# BT_2239, Carboxyl-terminal protease, Bacteroides thetaiotaomicron

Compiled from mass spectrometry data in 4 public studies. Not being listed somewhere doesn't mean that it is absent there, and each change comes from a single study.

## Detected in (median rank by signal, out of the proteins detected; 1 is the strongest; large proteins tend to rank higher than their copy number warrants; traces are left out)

  cultured cells (Bacteroides thetaiotaomicron with Agathobacter rectalis)	rank 1200 of 2000 (1 study)
  cultured cells	rank 1300 of 2000 (1 study)

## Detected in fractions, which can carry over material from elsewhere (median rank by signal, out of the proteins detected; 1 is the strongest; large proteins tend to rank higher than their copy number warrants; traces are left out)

  cultured cells, outer membrane vesicles	rank 150 of 760 (1 study)
  cultured cells, membranes	rank 680 of 3200 (1 study)

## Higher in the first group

  whole cells of Bacteroides thetaiotaomicron VPI-5482; rokA (glucokinase) deletion vs wild type: 1.8× (n=5)

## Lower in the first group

  outer membrane vesicles from cultures of Bacteroides thetaiotaomicron VPI-5482; glucose-6-phosphate dehydrogenase (BT1221) deletion vs wild type: 2.1× (n=5)
  whole cells of Bacteroides thetaiotaomicron VPI-5482; BT1221 (G6PDH) deletion vs wild type: 1.6× (n=6)